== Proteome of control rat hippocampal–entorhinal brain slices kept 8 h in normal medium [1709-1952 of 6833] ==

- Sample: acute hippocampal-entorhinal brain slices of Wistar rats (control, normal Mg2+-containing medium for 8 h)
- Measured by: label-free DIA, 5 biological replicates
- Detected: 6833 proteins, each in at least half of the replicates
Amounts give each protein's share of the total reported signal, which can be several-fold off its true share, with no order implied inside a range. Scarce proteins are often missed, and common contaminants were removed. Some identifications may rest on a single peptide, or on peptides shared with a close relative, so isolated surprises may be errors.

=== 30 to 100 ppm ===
A0A0A1FZ42 (Cytochrome b); A0A0G2K014 (Lymphocyte cytosolic protein 1); A0A8I5ZR88 (Ribosomal_L16 domain-containing protein); A0A8I5ZT12 (GTPase-activating protein and VPS9 domains 1); A0A8I6A263 (Aminoacyl tRNA synthetase complex-interacting multifunctional protein 1); A0A8I6A413 (Isoleucine--tRNA ligase); A0A8I6A6D0 (Potassium channel tetramerization domain-containing 16); A0A8I6A9Y1 (Splicing factor U2AF subunit); A0A8I6ADL4 (Serine incorporator 3); A0A8I6GKM8 (Canopy FGF-signaling regulator 2); A0A8I6GKQ5 (Peptidylprolyl isomerase); Abhd14b (Putative protein-lysine deacylase ABHD14B); Abhd16a (Phosphatidylserine lipase ABHD16A); Acad8 (Acyl-CoA dehydrogenase family, member 8); Acot13 (Acyl-CoA thioesterase 13); Acsf3 (Acyl-CoA synthetase family member 3); Actl6b (Actin-like protein 6B); Adamts10 (ADAM metallopeptidase with thrombospondin type 1 motif, 10); Adcy9 (Adenylate cyclase 9); Ahcyl2 (Adenosylhomocysteinase-like 2); Akr1b10 (Aldo-keto reductase family 1 member B10); Akr7a2 (Aflatoxin B1 aldehyde reductase member 2); Api5 (Apoptosis inhibitor 5); Arhgef7 (Rho guanine nucleotide exchange factor 7); Armc1 (Armadillo repeat-containing protein 1); Arpp19 (cAMP-regulated phosphoprotein 19); Asap1 (Arf-GAP with SH3 domain, ANK repeat and PH domain-containing protein 1).
Atp9a (Phospholipid-transporting ATPase); Avl9 (AVL9 cell migration-associated); B0BNJ4 (ETHE1, persulfide dioxygenase); B2RYF6 (CLPTM1 regulator of GABA type A receptor forward-trafficking); Bles03 (UPF0696 protein C11orf68 homolog); Btk (Tyrosine-protein kinase); Cacnb4 (Voltage-dependent L-type calcium channel subunit beta-4); Camk1 (Calcium/calmodulin-dependent protein kinase type 1); Cat (Catalase); Ccar2 (Cell cycle and apoptosis regulator 2); Cck (Cholecystokinin); Cdc42bpb (Serine/threonine-protein kinase MRCK beta); Cdv3 (Protein CDV3 homolog); Cep131 (Centrosomal protein 131); Cept1 (Choline/ethanolaminephosphotransferase 1); Chmp2a (Charged multivesicular body protein 2A); Cisd2 (ZnF_CDGSH domain-containing protein); Clasp1 (Cytoplasmic linker-associated protein 1); Clip1 (CAP-Gly domain-containing linker protein 1); Clu (Clusterin); Cmtm5 (CKLF-like MARVEL transmembrane domain-containing 5); Cops5 (COP9 signalosome subunit 5); Cops6 (COP9 signalosome complex subunit 6); Cops8 (COP9 signalosome complex subunit 8); Cpne1 (Copine-1); Cpne3 (Copine 3); Cracdl (CRACD-like).
Crat (Carnitine O-acetyltransferase); Crip2 (Cysteine-rich protein 2); Cryl1 (Lambda-crystallin homolog); Csad (Cysteine sulfinic acid decarboxylase); Csk (Tyrosine-protein kinase CSK); Csnk2a2 (Casein kinase 2 alpha 2); Ctnnd1 (Catenin delta 1); Ctsl (Procathepsin L); Cyb5r3 (NADH-cytochrome b5 reductase 3); D4A746 (GDP-mannose pyrophosphorylase B); Dbt (Dihydrolipoamide acetyltransferase component of pyruvate dehydrogenase complex); Dctn4 (Dynactin subunit 4); Decr1 (2,4-dienoyl-CoA reductase [(3E)-enoyl-CoA-producing], mitochondrial); Denr (Density-regulated protein); Dgkk (Diacylglycerol kinase); Dgkq (Diacylglycerol kinase theta); Dtna (Dystrobrevin); Dynlt3 (Dynein light chain Tctex-type 3); E9PT79 (Translin); Ech1 (Delta(3,5)-Delta(2,4)-dienoyl-CoA isomerase, mitochondrial); Eci2 (Enoyl-CoA delta isomerase 2); Ehd1 (EH domain-containing protein 1); Eif2s3y (Eukaryotic translation initiation factor 2 subunit 3, Y-linked); Eif3c (Eukaryotic translation initiation factor 3 subunit C); Eif3l (Eukaryotic translation initiation factor 3 subunit L); Eif4e (Eukaryotic translation initiation factor 4E); Emb (Embigin).
Endov (Endonuclease V); Epha4 (Receptor protein-tyrosine kinase); Eprs1 (Glutamyl-prolyl-tRNA synthetase); Ergic1 (Endoplasmic reticulum-Golgi intermediate compartment protein); Ewsr1 (EWS RNA-binding protein 1); F1LP13 (Protein-tyrosine-phosphatase); F1MAA2 (COP9 signalosome subunit 7A); Faah (Fatty-acid amide hydrolase 1); Farp2 (FERM, ARH/RhoGEF and pleckstrin domain protein 2); Fat3 (Protocadherin Fat 3); Fgf12 (Fibroblast growth factor 12); Fkbp4 (Peptidyl-prolyl cis-trans isomerase FKBP4); Fkbp8 (Peptidyl-prolyl cis-trans isomerase FKBP8); Fnbp1l (Formin-binding protein 1-like); Fubp1 (Far upstream element-binding protein 1); Gad1 (Glutamate decarboxylase 1); Gbe1 (1,4-alpha-glucan branching enzyme); Ggt7 (Glutathione hydrolase 7); Glrx (Glutaredoxin-1); Gpsm1 (G-protein-signaling modulator 1); Gpx1 (Glutathione peroxidase 1); Grk2 (Beta-adrenergic receptor kinase 1); Gsr (Glutathione reductase); Gsta4 (Glutathione S-transferase alpha-4); Gstz1 (Maleylacetoacetate isomerase); Gyg1 (Glycogenin-1); Hdgf (Hepatoma-derived growth factor).
Hdhd2 (Haloacid dehalogenase-like hydrolase domain-containing protein 2); Hid1 (HID1 domain-containing); Hip1r (Huntingtin interacting protein 1 related); Ica1 (Islet cell autoantigen 1); Igsf21 (Immunoglobulin superfamily member 21); Ilf2 (Interleukin enhancer-binding factor 2); Inpp5j (Phosphatidylinositol 4,5-bisphosphate 5-phosphatase A); Iqcb1 (IQ motif-containing B1); Ist1 (IST1 homolog); Isyna1 (Inositol-3-phosphate synthase 1); Itm2c (Integral membrane protein 2C); Jpt1 (Jupiter microtubule associated homolog 1); Kcna2 (Potassium voltage-gated channel subfamily A member 2); Kcnq2 (Potassium voltage-gated channel subfamily KQT member 2); Lamp1 (Lysosome-associated membrane glycoprotein 1); Lgalsl (Galectin); Lman2 (Lman2 protein); Lmnb1 (Lamin-B1); Lrrc7 (Leucine-rich repeat-containing protein 7); Lynx1 (Ly6/neurotoxin 1); M0RD03 (Eukaryotic translation initiation factor 4 gamma 1); Map1lc3b (Microtubule-associated protein 1 light chain 3 beta); Map1s (Microtubule-associated protein 1S); Map2k6 (Mitogen-activated protein kinase kinase 6); Mapk9 (Mitogen-activated protein kinase 9); Mark2 (Serine/threonine-protein kinase MARK2); Mat2a (S-adenosylmethionine synthase isoform type-2).
Mmut (Methylmalonyl-CoA mutase, mitochondrial); Mob4 (MOB-like protein phocein); Mpi (Mannose-6-phosphate isomerase); Mtap (S-methyl-5'-thioadenosine phosphorylase); Mtfr1l (Mitochondrial fission regulator 1-like); Myo18a (Unconventional myosin-XVIIIa); Naxd (ATP-dependent (S)-NAD(P)H-hydrate dehydratase); Ndufb8 (NADH dehydrogenase [ubiquinone] 1 beta subcomplex subunit 8, mitochondrial); Necab2 (N-terminal EF-hand calcium-binding protein 2); Nf1 (Neurofibromin); Nme3 (Nucleoside diphosphate kinase); Npm1 (Nucleophosmin); Nrdc (Nardilysin); Nrxn2 (Neurexin-2); Ntrk2 (BDNF/NT-3 growth factors receptor); Nudt11 (Nudix hydrolase 10); Nudt4 (Diphosphoinositol polyphosphate phosphohydrolase 2); Opalin (Opalin); Osbpl8 (Oxysterol-binding protein); Oxsr1 (Serine/threonine-protein kinase OSR1); Pak2 (Serine/threonine-protein kinase PAK 2); Pcyox1l (Pcyox1l protein); Pde1a (Phosphodiesterase); Pfdn5 (Prefoldin subunit 5); Pgk2 (Phosphoglycerate kinase); Pgm2l1 (Phosphoglucomutase 2-like 1); Picalm (Phosphatidylinositol-binding clathrin assembly protein).
Plxna4 (Plexin A4); Prkaa2 (5'-AMP-activated protein kinase catalytic subunit alpha-2); Prkce (Protein kinase C epsilon type); Prmt1 (Protein arginine N-methyltransferase 1); Prrt3 (Proline-rich transmembrane protein 3); Prxl2b (Prostamide/prostaglandin F synthase); Psmc4 (26S proteasome regulatory subunit 6B); Psmd7 (Proteasome 26S subunit, non-ATPase 7); Psme1 (Proteasome activator complex subunit 1); Ptpn9 (Tyrosine-protein phosphatase non-receptor type 9); Ptprd (Protein-tyrosine-phosphatase); Q5U2Q3 (Ester hydrolase C11orf54 homolog); Q6LBV1 (Rat myelin-associated glycoprotein (S-MAG) C-term); Q78E94 (Na-Ca exchanger isoform NACA5); Rab10 (Ras-related protein Rab-10); Rabep2 (Rab GTPase-binding effector protein 2); Rabgap1l (RAB GTPase-activating protein 1-like); Ralgapb (Ral GTPase-activating protein subunit beta); Raly (RALY heterogeneous nuclear ribonucleoprotein); Rap1gap2 (RAP1 GTPase-activating protein 2); Rapgef2 (Rap guanine nucleotide exchange factor 2); Rbbp7 (RB-binding protein 4, chromatin-remodeling factor); Rcn2 (Reticulocalbin-2); Rdh14 (Retinol dehydrogenase 14); Relch (RAB11-binding and LisH domain, coiled-coil and HEAT repeat-containing); Rheb (GTP-binding protein Rheb); Ric8a (Chaperone Ric-8A).
Rpl18a (Large ribosomal subunit protein eL20); Rplp1 (Large ribosomal subunit protein P1); Rtcb (RNA-splicing ligase RtcB homolog); Rtraf (RNA transcription, translation and transport factor protein); Ruvbl1 (RuvB-like 1); Ruvbl2 (RuvB-like helicase); Sae1 (SUMO-activating enzyme subunit 1); Sdhd (Succinate dehydrogenase [ubiquinone] cytochrome b small subunit, mitochondrial); Sec24c (SEC24 homolog C, COPII coat complex component); Selenbp1 (Methanethiol oxidase); Sema7a (Sema domain, immunoglobulin domain (Ig), and GPI membrane anchor, (Semaphorin) 7A (Predicted)); Serpinh1 (Serpin H1); Setd7 (Histone-lysine N-methyltransferase SETD7); Shank2 (SH3 and multiple ankyrin repeat domains protein 2); Slc25a10 (Mitochondrial dicarboxylate carrier); Slc25a18 (Mitochondrial glutamate carrier 2); Slc38a3 (Sodium-coupled neutral amino acid transporter 3); Slc44a1 (Choline transporter-like protein 1); Slc6a7 (Sodium-dependent proline transporter); Slc7a11 (Solute carrier family 7 member 11); Smap2 (Small ArfGAP2); Snrpb (Small nuclear ribonucleoprotein-associated protein B); Snrpd2 (Small nuclear ribonucleoprotein Sm D2); Snrpg (Small nuclear ribonucleoprotein G); Snx1 (Sorting nexin-1); Snx2 (Sorting nexin-2); Snx27 (Sorting nexin-27).
Snx4 (Sorting nexin 4); Ssb (Lupus La protein homolog); Ssr4 (Translocon-associated protein subunit delta); Stk39 (STE20/SPS1-related proline-alanine-rich protein kinase); Stoml2 (Stomatin-like protein 2, mitochondrial); Strip1 (Striatin-interacting protein 1); Sytl5 (Synaptotagmin-like protein 5); Tceal5 (RCG20041, isoform CRA_a); Tiprl (TIP41-like protein); Tln1 (Talin 1); Tmpo (Lamina-associated polypeptide 2, isoform beta); Tmt1b (Thiol S-methyltransferase TMT1B); Tmx3 (RCG20581, isoform CRA_a); Tomm34 (Mitochondrial import receptor subunit TOM34); Tpd52l2 (Tumor protein D54); Trappc4 (Trafficking protein particle complex subunit 4); Trim2 (Tripartite motif-containing protein 2); Trim3 (Tripartite motif-containing protein 3); Tsg101 (Tumor susceptibility gene 101 protein); Txnrd1 (Thioredoxin reductase 1, cytoplasmic); Vapb (Vesicle-associated membrane protein-associated protein B); Vps26a (Vacuolar protein sorting-associated protein 26A); Vps29 (Vacuolar protein sorting-associated protein 29); Vps45 (Vacuolar protein sorting-associated protein 45); Vps4b (Vesicle-fusing ATPase); Vti1b (Vesicle transport through interaction with t-SNAREs homolog 1B); Xpo1 (Exportin-1).
Yes1 (Tyrosine-protein kinase Yes).